Cers6, Ceramide synthase 6, Mus musculus

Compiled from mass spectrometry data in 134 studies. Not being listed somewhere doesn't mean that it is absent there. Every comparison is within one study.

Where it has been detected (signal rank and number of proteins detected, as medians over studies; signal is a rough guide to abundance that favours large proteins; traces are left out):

- MII oocytes	rank 760 of 5200 (2 studies, 730 to 800)
- late 1-cell embryo	rank 940 of 5200 (2 studies, 920 to 970)
- Paneth cells (Mus musculus with Salmonella enterica)	rank 940 of 4600 (1 study)
- late 2-cell embryo	rank 1000 of 5200 (2 studies)
- Paneth cells	rank 950 of 4600 (1 study)
- spinal cord macrophages	rank 1400 of 8400 (1 study)
- Hoxb8 progenitor cells	rank 1100 of 4800 (1 study)
- Hoxb8-derived neutrophils	rank 1000 of 3900 (1 study)
- intestinal organoids	rank 1400 of 4600 (3 studies, 960 to 1600)
- colon epithelial cells	rank 1400 of 4700 (3 studies, 1000 to 4300)
- lung tumor	rank 1600 of 5500 (1 study)
- bone marrow-derived dendritic cells (Mus musculus with Murine coronavirus)	rank 1100 of 2600 (1 study)
- immortalized bone marrow-derived macrophages	rank 1800 of 6300 (1 study)
- intestinal epithelial cells	rank 2000 of 7300 (1 study)
- lymph node fibroblastic reticular cells	rank 1300 of 2800 (1 study)
- N9 microglia	rank 2000 of 6300 (1 study)
- fibroblasts	rank 2300 of 7900 (1 study)
- pancreatic islets	rank 2400 of 8500 (2 studies, 1800 to 3000)
- cortical neurons	rank 2100 of 6000 (3 studies, 1800 to 3100)
- primary neurons	rank 2600 of 9200 (1 study)
- small intestine epithelium	rank 1800 of 4200 (2 studies)
- colon	rank 2500 of 8200 (4 studies, 2300 to 3000)
- bone marrow monocytes	rank 1800 of 4100 (1 study)
- bone marrow-derived dendritic cells	rank 1500 of 2900 (2 studies, 1400 to 1700)
- BMA3.1A7 cells	rank 2100 of 5500 (1 study)
- hematopoietic progenitor cells	rank 2300 of 6600 (1 study)
- gastric epithelial cells	rank 1900 of 4400 (1 study)
- BV-2 cells	rank 2400 of 6200 (3 studies, 1700 to 2800)
- embryonic fibroblasts	rank 2500 of 6600 (12 studies, middle half 2100 to 4000)
- bone marrow-derived macrophages	rank 2400 of 6200 (7 studies, 1900 to 3900)
- jejunum	rank 2300 of 5400 (3 studies, 1500 to 3800)
- osteoclasts	rank 1900 of 3500 (1 study)
- IMG microglial cells	rank 2800 of 7700 (2 studies, 1400 to 4100)
- intestine	rank 2500 of 6200 (2 studies, 2200 to 2800)
- glomeruli	rank 3200 of 9700 (1 study)
- T cells	rank 2600 of 6100 (1 study)
- synovial fluid cells	rank 1900 of 3100 (1 study)
- ileum	rank 2600 of 6100 (1 study)
- proximal colon	rank 2600 of 5900 (1 study)
- RAW264.7 cells	rank 2500 of 5500 (2 studies, 2400 to 2700)
- J774A.1 cells	rank 2700 of 5900 (1 study)
- embryonic cerebral cortex	rank 2900 of 6200 (2 studies, 2700 to 3100)
- cortical astrocytes	rank 3000 of 6500 (1 study)
- pancreas	rank 3200 of 7400 (2 studies, 3100 to 3300)
- macrophages	rank 2800 of 5500 (2 studies, 2100 to 3400)
- small intestine	rank 3100 of 6900 (1 study)
- tenocytes	rank 3000 of 6200 (1 study)
- distal colon	rank 2900 of 6000 (1 study)
- CGR8 cells	rank 3000 of 6000 (1 study)
- Neuro-2a cells	rank 3500 of 7200 (2 studies, 3300 to 3700)
- pancreatic cancer organoids	rank 3000 of 5100 (1 study)
- kidney tubules	rank 3300 of 6100 (2 studies, 2900 to 3700)
- hippocampus	rank 3900 of 8400 (1 study)
- liver-recruited macrophages	rank 2900 of 4600 (1 study)
- kidney	rank 3600 of 7000 (8 studies, middle half 3200 to 4700)
- microglia	rank 3700 of 7400 (1 study)
- immortalized macrophages	rank 3100 of 4900 (1 study)
- Ba/F3 cells	rank 3300 of 5700 (1 study)
- hippocampal neurons	rank 3700 of 7300 (2 studies, 3100 to 4400)
- blood myeloid cells	rank 3400 of 6000 (1 study)
- peritoneal macrophages	rank 3700 of 6800 (1 study)
- NIH-3T3 cells	rank 3800 of 6800 (1 study)
- preosteoclasts	rank 3400 of 5600 (1 study)
- pericytes	rank 3300 of 5000 (1 study)
- cultured microglia	rank 3900 of 7000 (1 study)
- NSC-34 cells	rank 3800 of 6300 (1 study)
- testis	rank 4700 of 9600 (2 studies, 4700 to 4800)
- retina	rank 4200 of 7500 (2 studies, 3900 to 4400)
- colon epithelium (Mus musculus with Citrobacter rodentium)	rank 3900 of 6300 (1 study)
- neocortex	rank 3500 of 5100 (1 study)
- AML cells	rank 3800 of 5600 (1 study)
- brain	rank 4700 of 8600 (4 studies, 3600 to 5100)
- striatum	rank 4500 of 7800 (1 study)
- epididymal white adipose tissue	rank 3900 of 5900 (2 studies, 2800 to 5100)
- γδT17 cells	rank 4100 of 6100 (1 study)
- gonadal white adipocytes	rank 4700 of 7600 (1 study)
- anterior presomitic mesoderm	rank 4900 of 7800 (1 study)
- liver	rank 4500 of 6500 (3 studies, 2800 to 5200)
- ovary	rank 5000 of 7900 (1 study)
- somites	rank 5000 of 7800 (1 study)
- muscle stem cells	rank 4700 of 6900 (1 study)
- lung	rank 5500 of 8400 (5 studies, 320 to 6000)
- MIN6 cells	rank 5700 of 8300 (1 study)
- hepatoma cells	rank 6000 of 8600 (1 study)
- thalamus	rank 6100 of 8800 (1 study)

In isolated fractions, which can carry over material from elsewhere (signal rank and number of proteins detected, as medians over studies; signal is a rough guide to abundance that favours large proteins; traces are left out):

- bone marrow, membranes	rank 1600 of 8500 (1 study)

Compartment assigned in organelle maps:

- endoplasmic reticulum and golgi apparatus	E14TG2a cells

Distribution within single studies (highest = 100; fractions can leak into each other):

- MII oocytes 100, late 2-cell embryo 80, late 1-cell embryo 78, 4-cell embryo 75, down to morula 23
- kidney 100, brain 34, liver 27
- fractions of 4T1 cells: motile vesicles 100, blebbisomes 93, 2800 g pellet 72, large extracellular vesicles 21

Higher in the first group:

- splenic follicular B cells from mice, sorted and activated in culture with anti-IgM and IL-4 for 24 h; Myc knockout vs control: 1.6× (n=3)
- bone marrow-derived macrophages differentiated in vitro with M-CSF from C57BL/6J mice; LPS (10 ng/ml, 24 h) vs untreated: 1.7× (n=4)
- primary CD4+ T cells from mice transduced with an empty vector; CD3/CD28 activation for 24 h vs non-stimulated, empty vector: 2.3× (n=4)
- primary CD4+ T cells from mice transduced with an empty vector; CD3/CD28 activation for 48 h vs non-stimulated, empty vector: 3.5× (n=4)
- CD8+ T cells from wild-type mice; CD3/CD28 stimulation for 48 h vs not stimulated, Foxk1 knockout: 2.1× (n=4)
- EpCAM+ colonic epithelial cells sorted from distal colon of C57BL/6 mice; wild-type C. rodentium-attached cells (6 dpi) vs uninfected: 1.3× (n=3)
- EpCAM+ colonic epithelial cells sorted from distal colon of C57BL/6 mice; CRM12 C. rodentium-attached cells (6 dpi) vs uninfected: 1.4× (n=3)
- mouse embryonic fibroblasts and early iPSC colonies during reprogramming with Yamanaka factors; CYLD-deficient vs wild-type, day 3 of reprogramming: 2.1× (n=3)
- immortalized adult-derived mouse microglial (IMG) cells; LPS (24 h) vs untreated, in wild type cells: 1.6× (n=3)
- immortalized adult-derived mouse microglial (IMG) cells; LPS (24 h) vs untreated, in Kdm5b knockout cells: 1.6× (n=3)
- intestinal epithelial cells isolated from the colon of mice; wild-type Citrobacter rodentium infection vs uninfected: 1.3× (n=2)
- liver of male C57BL/6 mice; CCl4 vs olive oil control: 2.2× (n=3)
- cytoplasmic fraction of livers from 3-month-old C57BL/6 mice; hepatocyte-specific Atg7 knockout vs control: 3.7×
- mouse macrophages in culture; Neisseria OMVs (50 µg/mL, 24 h) vs PBS: 2.3× (n=3)
- macrophages differentiated in culture from mouse Hoxb8 progenitors with M-CSF; LPS (100 ng/ml, 24 h) vs untrained: 1.7× (n=4)
- mouse embryonic fibroblast (MEF) cells; osmotic stress (sucrose 450 mosm/L, 24 h) vs control medium, both mock transfected: 2.1× (n=5)
- mouse embryonic fibroblast (MEF) cells; osmotic stress (sucrose 450 mosm/L, 24 h) vs control medium, both Bpgm knockdown: 2.3× (n=5)
- oocytes isolated from mouse ovaries; postnatal day 15 vs day 10: 1.5× (n=6)
- murine T cells; hypoxia vs normoxia, wild type: 2.3× (n=4)
- testes of adult mice; Mov10l1 conditional knockout vs littermate control: 2× (n=5)

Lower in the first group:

- mouse oocytes and preimplantation embryos; 8-cell embryo vs 4-cell embryo: 2× (n=3)
- brain of C57BL/6J mice; 4 weeks vs 1 week of age: 1.6× (n=9)
- mouse embryonic fibroblasts and early iPSC colonies during reprogramming with Yamanaka factors; day 3 vs day 0 of reprogramming, wild-type: 3.9× (n=3)
- mouse embryonic fibroblasts and early iPSC colonies during reprogramming with Yamanaka factors; day 3 vs day 0 of reprogramming, CYLD-deficient: 2× (n=3)
- liver of male C57BL/6 mice; NPLC0393 vs no NPLC0393, both with CCl4: 1.9× (n=3)
- cytoplasmic fraction of livers from 3-month-old C57BL/6 mice; p62 T352A knock-in vs p62 wild type, both with hepatocyte Atg7 knockout: 3.7×
- allograft tumors of mouse melanoma cells grown in C57BL/6 mice; Ndufs4 knockout vs non-targeting control: 1.4× (n=4)
- mouse oocytes and preimplantation embryos; morula vs 8-cell embryo: 1.6× (n=3)

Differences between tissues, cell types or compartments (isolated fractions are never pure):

- extracellular vesicles from mouse 4T1 breast cancer cells; MoVes vs large EVs: 4.2× higher (n=3)
- Mus musculus; kidney vs brain: 2.9× higher (n=2)
- Mus musculus; Lgr5-high cells vs Lgr5-low cells: 1.7× higher (n=12)
- mouse neural stem cells; nucleus vs cytosol: 2.3× higher (n=4)